Title: Caenorhabditis elegans Acyl-CoA dehydrogenase family member 11 (CELE_K09H11.1)

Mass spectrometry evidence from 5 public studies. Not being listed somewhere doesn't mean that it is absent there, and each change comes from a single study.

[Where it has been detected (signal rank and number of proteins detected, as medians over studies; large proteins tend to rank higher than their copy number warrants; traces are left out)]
larva; no. 1100 of 3300 (1 study)
whole body; no. 2500 of 5100 (2 studies, 1900 to 3200)

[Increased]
whole daf-2(e1370) mutant Caenorhabditis elegans larvae | L3 larvae (exiting dauer) vs dauer larvae | 53× (n=3)

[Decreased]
whole L1 larvae of Caenorhabditis elegans (wild type N2) | UV-B (60 mJ/cm2, 6 h) vs mock treatment | 1.7× (n=5)
whole L1 larvae of Caenorhabditis elegans lin-52(n771) mutants | UV-B (60 mJ/cm2, 6 h) vs mock treatment | 1.5× (n=5)
whole adult C. elegans worms | day 5 vs day 1 of adulthood, wild type | 2.6× (n=4)
whole adult Caenorhabditis elegans worms fed E. coli HT115 | adult day 12 vs adult day 2, both control RNAi | 1.9× (n=5)